Androstanediol monosulfate

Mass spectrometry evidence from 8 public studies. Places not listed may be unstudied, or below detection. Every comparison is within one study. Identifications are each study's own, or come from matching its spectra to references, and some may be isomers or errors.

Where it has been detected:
- blood plasma (Homo sapiens); 8 studies
- blood serum (Homo sapiens); 1 study

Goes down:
- plasma of patients with COVID-19; during COVID-19 vs before COVID-19 diagnosis: 2x (n=86)